# Homo sapiens VASH2 Tubulinyl-Tyr carboxypeptidase 2

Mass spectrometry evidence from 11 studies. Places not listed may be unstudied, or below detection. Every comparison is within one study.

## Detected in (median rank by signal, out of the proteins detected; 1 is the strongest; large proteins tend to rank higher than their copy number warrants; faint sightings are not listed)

• iPSC-derived dopaminergic neurons | no. 1300 of 8800 (1 study)
• induced pluripotent stem cells | no. 4100 of 7900 (2 studies, 3700 to 4500)
• COR-L24 cells | no. 5700 of 8500 (1 study)

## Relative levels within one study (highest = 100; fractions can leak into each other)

• PEER cells 100, Jurkat cells 93, MOLT-4 cells 86, MHH-CALL-3 cells 76, down to TANOUE cells 7

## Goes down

• 10-week cortical organoids differentiated from human induced pluripotent stem cells vs human induced pluripotent stem cells (UCLiOO017-A-1 line) | cortical organoids (IDMA medium) vs undifferentiated iPSCs | quantified only in iPSC (n=3)
• embryoid bodies differentiated from human hi12 iPSCs vs human hi12 induced pluripotent stem cells | embryoid bodies vs iPSCs | 2.5× (n=3)
• H9 human embryonic stem cells differentiating into induced neurons by NGN2 induction | day 4 vs day 0 of neuronal differentiation | 1.5× (n=2)
• H9 human embryonic stem cells differentiating into induced neurons by NGN2 induction | day 6 vs day 0 of neuronal differentiation | 1.8× (n=2)
• H9 human embryonic stem cells differentiating into induced neurons by NGN2 induction | day 8 vs day 0 of neuronal differentiation | 1.7× (n=2)
• H9 human embryonic stem cells differentiating into induced neurons by NGN2 induction | day 10 vs day 0 of neuronal differentiation | 1.8× (n=2)
• H9 human embryonic stem cells differentiating into induced neurons by NGN2 induction | day 12 vs day 0 of neuronal differentiation | 1.7× (n=2)
• human iPSC-derived cells carrying doxycycline-inducible NGN2, cultured feeder-free | day 7 of neuronal induction vs undifferentiated iPSCs | 2.4× (n=3)
• human iPSC-derived cells carrying doxycycline-inducible NGN2, cultured feeder-free | day 14 of neuronal induction vs undifferentiated iPSCs | 2.3× (n=3)
• human induced pluripotent stem cells differentiated into keratinocytes in culture | day 17 of differentiation vs day 0 | quantified only in Day 0 (n=5)
• human KOLF2.1J iPSCs differentiated into neurons in culture | day 3 of neuronal differentiation vs undifferentiated iPSCs | 2.4× (n=5)
• human KOLF2.1J iPSCs differentiated into neurons in culture | day 7 of neuronal differentiation vs undifferentiated iPSCs | 2.3× (n=5)
• human KOLF2.1J iPSCs differentiated into neurons in culture | day 14 of neuronal differentiation vs undifferentiated iPSCs | 1.6× (n=5)
• human KOLF2.1J iPSCs differentiated into neurons in culture | day 21 of neuronal differentiation vs undifferentiated iPSCs | 1.8× (n=5)
• human iPSC-derived (KOLF2.1J) neurons differentiated for 21 days | HSV-1 (MOI 1, 5 days) vs mock infection | 2.3× (n=3)

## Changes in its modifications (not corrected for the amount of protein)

• S302 phosphorylation (Q86V25): human pluripotent stem cells differentiating into cerebral organoids | 1 day vs 0 min of differentiation | 1.4× lower (n=4)
• S302 phosphorylation (Q86V25): human pluripotent stem cells differentiating into cerebral organoids | 4 days vs 0 min of differentiation | 1.6× lower (n=4)
• S302 phosphorylation (Q86V25): human pluripotent stem cells differentiating into cerebral organoids | 8 days vs 0 min of differentiation | 1.3× lower (n=4)
• S332 phosphorylation (Q86V25): human pluripotent stem cells differentiating into cerebral organoids | 1 day vs 0 min of differentiation | 1.8× lower (n=4)
• S332 phosphorylation (Q86V25): human pluripotent stem cells differentiating into cerebral organoids | 4 days vs 0 min of differentiation | 2.4× lower (n=4)
• S332 phosphorylation (Q86V25): human pluripotent stem cells differentiating into cerebral organoids | 8 days vs 0 min of differentiation | 1.7× lower (n=4)